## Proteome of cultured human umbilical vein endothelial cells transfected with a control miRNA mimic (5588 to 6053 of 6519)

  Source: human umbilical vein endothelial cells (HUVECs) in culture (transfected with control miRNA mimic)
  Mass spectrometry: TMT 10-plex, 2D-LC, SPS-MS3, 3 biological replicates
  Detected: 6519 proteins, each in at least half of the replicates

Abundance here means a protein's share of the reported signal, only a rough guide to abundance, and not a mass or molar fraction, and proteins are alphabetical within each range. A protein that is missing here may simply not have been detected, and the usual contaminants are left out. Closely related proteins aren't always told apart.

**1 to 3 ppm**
  ABL2
  ABRAXAS1
  ACSF3
  ACTR5
  ACTR6
  ACVR1
  ADAMTS7
  ADGRF5
  AIF1L
  ALG12
  AMN1
  ANAPC13
  ANGPT1
  ANGPTL2
  ANKRD13A
  ANKRD31
  AP3M2
  AP4E1
  APCS
  ARB2A
  ARK2N
  ARMCX6
  ASNSD1
  ATG9A
  ATR
  AURKA
  AVL9
  AZGP1
  BIRC5
  BLOC1S6
  BMP6
  BORCS6
  BRD1
  BTBD19
  BUD13
  BUD23
  C11orf96
  C18orf21
  C19orf12
  C1orf174
  C1orf21
  C7orf25
  C8orf33
  C8orf82
  CADM3
  CAMK1
  CAMKK2
  CARD19
  CARNMT1
  CASTOR1
  CCDC28A
  CCDC71L
  CCDC85A
  CDC42EP3
  CDC42EP5
  CDCA3
  CDH11
  CDK5RAP1
  CDYL2
  CEND1
  CEP170B
  CEP250
  CEP44
  CEP57
  CFHR5
  CHCHD7
  CHD1
  CHML
  CHURC1
  CLIP4
  CLN8
  CMC1
  CMTM7
  CNOT8
  COPZ2
  COQ5
  COX11
  COX20
  COX8A
  CRTC1
  CRTC2
  CRYBG1
  CSNK1G2
  CSNK1G3
  CTDSPL2
  CTU2
  DAZAP2
  DCLK1
  DDX60
  DENND4A
  DERPC
  DGKD
  DGKZ
  DHPS
  DIXDC1
  DNAJB14
  DOCK5
  DOP1B
  DPH2
  DPP4
  DPYS
  DTNBP1
  DUS4L
  ELOVL5
  ELP6
  EMCN
  EMSY
  EPHA1
  EPHA4
  EPM2AIP1
  ERCC4
  ERCC5
  ERF
  EXTL3
  F13A1
  F2R
  F9
  FAM169A
  FAM171A2
  FAM234A
  FAM43A
  FANCD2
  FARP2
  FASTKD1
  FBXL8
  FER
  FERRY3
  FHIP1B
  FHIP2B
  FIG4
  FLCN
  FOXK2
  FREM3
  FRMD4A
  FRY
  FZD6
  FZD8
  GABBR2
  GCAT
  GDPD1
  GET1
  GINS1
  GMIP
  GNG10
  GOLM2
  GORAB
  GPR180
  GPRASP2
  GPSM1
  GRK5
  GSKIP
  GSTA4
  GSTT1
  GTF2H5
  GTF3C5
  GTPBP2
  GULP1
  H2AC21
  HACD2
  HAUS8
  HDAC3
  HDAC4
  HDDC3
  HECW2
  HELZ
  HGFAC
  HLA-A
  HLA-C
  HMG20B
  HMGXB4
  HYCC1
  IFT80
  INTS10
  IQCE
  ISCU
  JUND
  KCTD10
  KCTD15
  KDM2A
  KHDC4
  KIAA0319L
  KIAA0930
  KLC4
  KLKB1
  LIN9
  LIPA
  LRRC1
  LYSMD2
  LZTR1
  MAD2L1BP
  MAPK13
  MAPK8
  MARVELD1
  MASTL
  MCCC1
  MED6
  METAP1D
  MGAT4B
  MICAL3
  MIEF1
  MLANA
  MOB3A
  MRFAP1
  MRM1
  MSRB2
  MT-CO1
  MT1E
  MTMR14
  NAF1
  NALF1
  NBR1
  NCKIPSD
  NDST1
  NFYA
  NFYB
  NFYC
  NHSL3
  NKTR
  NLRP2
  NMRK1
  NOMO1
  NR2C2
  NR2C2AP
  NR2E3
  NRDE2
  NSD3
  NSRP1
  NT5DC3
  NTAQ1
  NUBP1
  NUF2
  NUMBL
  NUP42
  NYNRIN
  ORAI1
  ORMDL1
  ORMDL2
  OSBPL10
  OTOGL
  OTUD3
  OTUD7B
  PAH
  PAN3
  PCGF2
  PCIF1
  PCLAF
  PCTP
  PDXP
  PDZD11
  PHF3
  PHKG2
  PHLDA2
  PHRF1
  PHYKPL
  PIK3CG
  PKD2
  PLEKHA1
  PLEKHM1
  PLEKHM2
  PLK4
  PLPP6
  PM20D2
  PMM1
  PNISR
  POLE4
  POLG
  POLG2
  POLR2M
  POLR3G
  PPP3R1
  PREX2
  PROSER2
  PRXL2C
  PTPRG
  PTPRN2
  PXMP4
  PYGO2
  PYURF
  R3HDM4
  RAB3IP
  RAB4B
  RAB6B
  RASSF3
  RETREG2
  RFFL
  RING1
  RNASEH2C
  RNASEL
  RNF126
  RPS6KB2
  RSBN1L
  RYR1
  SAMD9L
  SAP130
  SCAMP4
  SCARA3
  SCN8A
  SEMA3F
  SENP1
  SENP2
  SENP8
  SEPSECS
  SERPINB2
  SETD1A
  SH2B1
  SH3TC1
  SHKBP1
  SKA3
  SLBP
  SLC15A4
  SLC25A17
  SLC35F6
  SLC49A4
  SLC6A6
  SLC9A6
  SMAD2
  SMAD5
  SMAGP
  SMARCAL1
  SNX24
  SPA17
  SPAG1
  SPDL1
  SPIN1
  SPINDOC
  SPTBN2
  SRCAP
  SRGAP1
  STK17A
  STX1A
  SULT1A1
  SURF1
  SYCP1
  SYS1
  TAF8
  TAGLN3
  TAPBPL
  TARS2
  TARS3
  TIMM10B
  TIMM17A
  TIMM23
  TINF2
  TMEM106B
  TMEM126B
  TMEM147
  TNFRSF10A
  TNS2
  TPCN1
  TPD52
  TRMT61A
  TSEN15
  TSEN34
  TSPAN15
  TSPYL1
  TTF2
  TUSC1
  TXNIP
  UBA52
  UBAC1
  UBE2E3
  UBE2J2
  UBE2T
  UBL7
  UBP1
  UBXN2A
  UBXN8
  UGCG
  UNC119
  UNC119B
  UQCC3
  USP16
  USP36
  VPS54
  WARS2
  WHR1
  WIPI1
  XPA
  ZBTB10
  ZBTB7A
  ZC3H8
  ZEB2
  ZFYVE19
  ZFYVE26
  ZFYVE9
  ZNF106
  ZNF146
  ZNF148
  ZNF24
  ZNF281
  ZNF512B
  ZNF532
  ZNF608
  ZNF664
  ZNF740
  ZNHIT2

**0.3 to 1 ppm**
  ADGRL2
  AKT2
  ANKRD52
  BTD
  CA13
  CCDC152
  CCNA2
  CDR2
  CEP135
  CFH
  CHD7
  CRIP1
  CRIPT
  CYBA
  DNAJB5
  ELN
  ERICH1
  FAM8A1
  HACL1
  HCFC2
  HECA
  IBTK
  IGF1R
  IRF6
  KCMF1
  KCT2
  LRIF1
  MAP3K4
  MBD1
  MDP1
  MVB12B
  NEFL
  PDGFRA
  PHKA2
  PLEKHA5
  PLEKHD1
  PLPP2
  PRMT7
  PTPRM
  R3HDM1
  RAC3
  RPS6KC1
  RSBN1
  SESTD1
  SLC1A1
  SLC1A4
  SLC27A1
  SNX21
  SPAG8
  SRF
  SV2C
  TACSTD2
  TAF4
  TASOR
  TECPR1
  TMEM44
  TMEM50B
  TRAF5
  TRAPPC14
  TRMU
  TSC22D2
  TTC28
  UBASH3B
  UBE2C
  UBE2J1
  UBR3
  USF1
  UXT
  VAMP2
  ZDHHC8